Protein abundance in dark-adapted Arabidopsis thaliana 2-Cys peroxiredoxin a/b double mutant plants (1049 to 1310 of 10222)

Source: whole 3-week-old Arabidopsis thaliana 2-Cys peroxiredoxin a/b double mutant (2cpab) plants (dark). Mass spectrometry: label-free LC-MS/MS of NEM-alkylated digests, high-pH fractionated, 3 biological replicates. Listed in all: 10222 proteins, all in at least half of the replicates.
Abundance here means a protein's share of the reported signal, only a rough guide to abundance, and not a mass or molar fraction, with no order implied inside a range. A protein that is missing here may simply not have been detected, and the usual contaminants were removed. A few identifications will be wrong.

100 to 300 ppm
gene	name
AARE	Acylamino-acid-releasing enzyme
ABC1K7	Protein ACTIVITY OF BC1 COMPLEX KINASE 7, chloroplastic
ABCD1	Peroxisomal ABC transporter 1
ADG2	Glucose-1-phosphate adenylyltransferase large subunit 1, chloroplastic
ADH2	Alcohol dehydrogenase class-3
ADK1	Adenosine kinase 1
AHB2	Anaerobic nitrite reductase AHB2
ALDH11A3	NADP-dependent glyceraldehyde-3-phosphate dehydrogenase
AOC2	Allene oxide cyclase 2, chloroplastic
At1g01800	AT1G01800 protein
At1g02335	Germin-like protein subfamily 2 member 2
At1g03030	At1g03030
At1g14460	Protein STICHEL-like 1
At1g17220	Translation initiation factor IF-2, chloroplastic
At1g27090	Glycine-rich protein
At1g27900	Probable pre-mRNA-splicing factor ATP-dependent RNA helicase DEAH4
At1g30630	Coatomer subunit epsilon-1
At1g33040	Nascent polypeptide-associated complex subunit alpha-like protein 5
At1g33600	Receptor like protein
At1g48650	RNA helicase
At1g49870	Myosin-2 heavy chain-like protein
AT1G52670	Is a member of the PF
At1g54500	At1g54500/F20D21_31
At1g55450	At1g55450/T5A14_14
At1g60000	AT1G60000 protein
At1g68590	Small ribosomal subunit protein cS23z
AT1G80940	F23A5.30 protein
At2g05830	Methylthioribose-1-phosphate isomerase
At2g18110	Elongation factor 1-delta 2
At2g19680	Copia-like retroelement pol polyprotein
AT2G24280	Alpha/beta-Hydrolases superfamily protein
At2g25830	Probable transcriptional regulatory protein At2g25830
At2g28790	Pathogenesis-related thaumatin superfamily protein
At2g30695	peptidylprolyl isomerase
At2g32520	Alpha/beta-Hydrolases superfamily protein
At2g34040	Apoptosis inhibitory protein 5 (API5)
At2g34460	Uncharacterized protein At2g34460, chloroplastic
At2g37540	NAD(P)-binding Rossmann-fold superfamily protein
AT2G40600	Appr-1-p processing enzyme family protein
At2g40660	Nucleic acid-binding, OB-fold-like protein
At2g43945	Aminotran_5 domain-containing protein
At2g44050	6,7-dimethyl-8-ribityllumazine synthase, chloroplastic
AT2G44640	Expressed protein
At2g45990	AT2G45990 protein
AT3G01060	Lysine-tRNA ligase
At3g12260	NADH dehydrogenase [ubiquinone] 1 alpha subcomplex subunit 6
At3g16230	Eukaryotic LigT
At3g44620	acid phosphatase
At3g48460	GDSL esterase/lipase At3g48460
At3g51140	DnaJ (DUF3353)
At3g53560	Tetratricopeptide repeat (TPR)-like superfamily protein
At3g61870	Plant/protein
At4g26800	Pentatricopeptide repeat (PPR) superfamily protein
At4g28440	Uncharacterized protein At4g28440
At4g29670	Thioredoxin-like 2-2, chloroplastic
At4g29680	Alkaline-phosphatase-like family protein
At4g33690	At4g33690
At4g34450	Coatomer subunit gamma
At4g39280	phenylalanine--tRNA ligase
At4g39970	Haloacid dehalogenase-like hydrolase domain-containing protein At4g39970
At5g10920	Argininosuccinate lyase, chloroplastic
At5g14720	Protein kinase superfamily protein
At5g14910	AT5g14910/F2G14_30
At5g19370	Rhodanese-like/PpiC domain-containing protein 12, chloroplastic
AT5G37475	Eukaryotic translation initiation factor 3 subunit J
At5g45200	ADP-ribosyl cyclase/cyclic ADP-ribose hydrolase
At5g46580	Pentatricopeptide repeat-containing protein At5g46580, chloroplastic
At5g52970	Thylakoid lumenal 15.0 kDa protein 2, chloroplastic
At5g55070	Dihydrolipoyllysine-residue succinyltransferase component of 2-oxoglutarate dehydrogenase complex 1, mitochondrial
At5g59870	Probable histone H2A.7
ATERDJ2B	DnaJ / Sec63 Brl domains-containing protein
ATP6	ATP synthase small subunit 6-A, mitochondrial
BCAT3	Branched-chain-amino-acid aminotransferase
BOB1	Protein BOBBER 1
BPP2	At3g09000
BTF3	Basic transcription factor 3
CARA	Carbamoyl phosphate synthase small chain, chloroplastic
CBR1	NADH--cytochrome b5 reductase 1
CCT1	T-complex protein 1 subunit alpha
CCT4	T-complex protein 1 subunit delta
CCT7	T-complex protein 1 subunit eta
CDC48A	Cell division control protein 48 homolog A
CEQORH	Chloroplast envelope quinone oxidoreductase homolog
CFIS2	Pre-mRNA cleavage factor Im 25 kDa subunit 2
CFM2	CRM-domain containing factor CFM2, chloroplastic
CFM4	At4g39040
CHI1	Chalcone--flavanone isomerase 1
CHLD	Magnesium-chelatase subunit ChlD, chloroplastic
CJD1	Protein CHLOROPLAST J-LIKE DOMAIN 1, chloroplastic
CLMP1	Protein CLMP1
CML10	Calmodulin-like protein 10
CP31B	RNA-binding protein CP31B, chloroplastic
CPK28	Calcium-dependent protein kinase 28
CRR41	Protein CHLORORESPIRATORY REDUCTION 41, chloroplastic
CURT1B	Protein CURVATURE THYLAKOID 1B, chloroplastic
CYP19-3	Peptidyl-prolyl cis-trans isomerase CYP19-3
CYP724A1	Cytochrome P450, family 724, subfamily A, polypeptide 1
CYP83B1	Cytochrome P450 83B1
CYTB5-D	Cytochrome B5 isoform D
DAPF	Diaminopimelate epimerase, chloroplastic
DCP5	Protein decapping 5
DEGP1	Protease Do-like 1, chloroplastic
DHAD	Dihydroxy-acid dehydratase, chloroplastic
ECT2	Evolutionarily conserved C-terminal region 2
EIF4B2	Eukaryotic translation initiation factor 4B2
ELF5A-3	Eukaryotic translation initiation factor 5A-3
EMB1688	Minichromosome maintenance (MCM2/3/5) family protein
EMB3142	Nuclear pore complex protein (DUF3414)
EMB3147	[acyl-carrier-protein] S-malonyltransferase
ERD10	Dehydrin ERD10
EX2	Protein EXECUTER 2, chloroplastic
F17A17.37	F17A17.37 protein
F24D7.19	At1g63610
FAP1	Fatty-acid-binding protein 1
FKBP15-2	Peptidyl-prolyl cis-trans isomerase FKBP15-2
FKBP19	Peptidyl-prolyl cis-trans isomerase FKBP19, chloroplastic
FLK	RNA-binding KH domain-containing protein
FRS3	Protein FAR1-RELATED SEQUENCE 3
FSD2	superoxide dismutase
FTSHI1	Probable inactive ATP-dependent zinc metalloprotease FTSHI 1, chloroplastic
GAD2	Glutamate decarboxylase 2
GATB	Glutamyl-tRNA(Gln) amidotransferase subunit B, chloroplastic/mitochondrial
GDPDL4	Glycerophosphodiester phosphodiesterase GDPDL4
GEBPL	GLABROUS1 enhancer-binding protein-like
GET3A	ATPase GET3A
GGH2	folate gamma-glutamyl hydrolase
GLN1-3	Glutamine synthetase cytosolic isozyme 1-3
GLUTRBP	Glutamyl-tRNA reductase-binding protein, chloroplastic
GLYR2	Glyoxylate/succinic semialdehyde reductase 2, chloroplastic
GRXC4	Glutaredoxin-C4
GRXS14	Monothiol glutaredoxin-S14, chloroplastic
GSTU17	Glutathione S-transferase U17
HDT1	Histone deacetylase HDT1
HEXO3	Beta-hexosaminidase 3
HINT	HISTIDINE TRIAD NUCLEOTIDE-BINDING 2
HIR3	Hypersensitive-induced response protein 3
HISN1A	ATP phosphoribosyltransferase 1, chloroplastic
HON4	At3g18035
HOP1	Hsp70-Hsp90 organizing protein 1
HP30-2	Chloroplastic import inner membrane translocase subunit HP30-2
HPR2	Glyoxylate/hydroxypyruvate reductase A HPR2
HSP70-10	Heat shock 70 kDa protein 10, mitochondrial
HSP70-3	Heat shock 70 kDa protein 3
HSP93-III	Clp ATPase
IMDH2	3-isopropylmalate dehydrogenase 2, chloroplastic
IPP2	Isopentenyl-diphosphate Delta-isomerase II, chloroplastic
ISA1	Isoamylase 1, chloroplastic
IVD	Isovaleryl-CoA dehydrogenase, mitochondrial
LHCA5	Photosystem I chlorophyll a/b-binding protein 5, chloroplastic
MAG5	Protein transport protein SEC16A homolog
MCL19.6	28 kDa heat/acid-stable phosphoprotein-like protein
MDAR1	Monodehydroascorbate reductase 1, peroxisomal
MIC60	MICOS complex subunit MIC60, mitochondrial
MMI9.18	Plant invertase/pectin methylesterase inhibitor superfamily protein
MORF8	Multiple organellar RNA editing factor 8, chloroplastic/mitochondrial
MPC4	Mitochondrial pyruvate carrier 4
MQD19.19	Aluminum induced protein with YGL and LRDR motifs
MSBP2	Membrane steroid-binding protein 2
MXI22.1	AT5g50310/MXI22_1
MYJ24.15	Zinc finger, C3HC4 type (RING finger) family protein
NAP1;3	Nucleosome assembly protein 1;3
ndhN	NAD(P)H-quinone oxidoreductase subunit N, chloroplastic
ndhU	NAD(P)H-quinone oxidoreductase subunit U, chloroplastic
NIFU1	NifU-like protein 1, chloroplastic
NOP5-2	Probable nucleolar protein 5-2
NRPB2	DNA-directed RNA polymerase II subunit 2
NRS/ER	Bifunctional dTDP-4-dehydrorhamnose 3,5-epimerase/dTDP-4-dehydrorhamnose reductase
OEP6	At3g63160
OHP2	Light-harvesting complex-like protein OHP2, chloroplastic
OTC	Ornithine transcarbamylase, chloroplastic
OVA7	Serine--tRNA ligase, chloroplastic/mitochondrial
OXP1	5-oxoprolinase 1
PATL1	Patellin-1
PBG1	Proteasome subunit beta type-4
PCMP-E22	Pentatricopeptide repeat-containing protein At2g02750
PDC2	Pyruvate decarboxylase 2
PDE338	Protein PIGMENT DEFECTIVE 338, chloroplastic
PDIL1-3	Protein disulfide isomerase-like 1-3
PER34	Peroxidase 34
PER70	Peroxidase 70
PGD1	6-phosphogluconate dehydrogenase, decarboxylating 1, chloroplastic
PGD2	6-phosphogluconate dehydrogenase, decarboxylating 2
PGM2	Probable 2,3-bisphosphoglycerate-independent phosphoglycerate mutase 2
PHB2	Prohibitin-2, mitochondrial
PHS2	Alpha-glucan phosphorylase 2, cytosolic
PIP2-7	Aquaporin PIP2-7
PKP1	Plastidial pyruvate kinase 1, chloroplastic
PNSL2	Photosynthetic NDH subunit of lumenal location 2, chloroplastic
POP2	Gamma-aminobutyrate transaminase POP2, mitochondrial
PORA	Protochlorophyllide reductase A, chloroplastic
PPD4	PsbP domain-containing protein 4, chloroplastic
PPD5	PsbP domain protein (Mog1/PsbP/DUF1795-like photosystem II reaction center PsbP family protein)
PSAE2	Photosystem I reaction center subunit IV B, chloroplastic
PSB27-1	Photosystem II repair protein PSB27-H1, chloroplastic
PUMP1	Mitochondrial uncoupling protein 1
RACK1A	Small ribosomal subunit protein RACK1z
RD21B	Probable cysteine protease RD21B
RD22	BURP domain protein RD22
REC1	Tetratricopeptide repeat (TPR)-like superfamily protein
RGP1	UDP-arabinopyranose mutase 1
RGP2	UDP-arabinopyranose mutase 2
RH10	DEAD-box ATP-dependent RNA helicase 10
RH15	DEAD-box ATP-dependent RNA helicase 15
RNP1	Heterogeneous nuclear ribonucleoprotein 1
ROQH	At4g31530
RPL10AC	Large ribosomal subunit protein uL1x
RPL13AD	Large ribosomal subunit protein uL13w
RPL19B	Large ribosomal subunit protein eL19z
RPL21A	Large ribosomal subunit protein eL21z/eL21y
RPL34C	Large ribosomal subunit protein eL34x
RPL35B	Large ribosomal subunit protein uL29y
RPL5B	Large ribosomal subunit protein uL18y
RPL8A	Large ribosomal subunit protein uL2z
RPL8C	Large ribosomal subunit protein uL2x
RPN8A	26S proteasome non-ATPase regulatory subunit 7 homolog A
RPN9A	26S proteasome non-ATPase regulatory subunit 13 homolog A
RPN9B	26S proteasome non-ATPase regulatory subunit 13 homolog B
RPS27D	Small ribosomal subunit protein eS27w
RPS3A	Small ribosomal subunit protein uS3z
RRS1	Disease resistance protein RRS1
RS2Z32	Serine/arginine-rich splicing factor RS2Z32
RS41	Serine/arginine-rich splicing factor RS41
RTNLB5	Reticulon-like protein B5
SAHH2	Adenosylhomocysteinase 2
SAL1	3'(2'),5'-bisphosphate nucleotidase 1
SAM1	S-adenosylmethionine synthase 1
SDH5	Succinate dehydrogenase subunit 5, mitochondrial
SFGH	S-formylglutathione hydrolase
SHM3	Serine hydroxymethyltransferase 3, chloroplastic
SOQ1	Protein SUPPRESSOR OF QUENCHING 1, chloroplastic
SOT16	Cytosolic sulfotransferase 16
SPDSYN2	Spermidine synthase 2
SPPA	Serine protease SPPA, chloroplastic
SSU2	3-isopropylmalate dehydratase small subunit 2
STR1	Thiosulfate/3-mercaptopyruvate sulfurtransferase 1, mitochondrial
SYP121	Syntaxin-121
SYP71	Syntaxin-71
T22P22_200	At5g11810
TAF2	Transcription initiation factor TFIID subunit 2
TIC110	Protein TIC110, chloroplastic
TIF3H1	Eukaryotic translation initiation factor 3 subunit H
TIF3K1	Eukaryotic translation initiation factor 3 subunit K
TLL1	Triacylglycerol lipase-like 1
TOC159	Translocase of chloroplast 159, chloroplastic
TOC33	Translocase of chloroplast 33, chloroplastic
TOM20-2	Mitochondrial import receptor subunit TOM20-2
TRM9	tRNA (carboxymethyluridine(34)-5-O)-methyltransferase
TRX5	Thioredoxin H5
TS1	Threonine synthase 1, chloroplastic
TSA1	TSK-associating protein 1
TSN1	Ribonuclease TUDOR 1
UBA2C	UBP1-associated protein 2C
UCRQ-2	Cytochrome b-c1 complex subunit 8-2, mitochondrial
UREG	Urease accessory protein G
URGT1	UDP-rhamnose/UDP-galactose transporter 1
VDAC2	Mitochondrial outer membrane protein porin 2
VIK	Serine/threonine-protein kinase VIK
VTI11	Vesicle transport v-SNARE 11
WHY1	Single-stranded DNA-binding protein WHY1, chloroplastic
WLIM1	LIM domain-containing protein WLIM1
Y14	RNA-binding protein Y14
YMF19	ATP synthase protein YMF19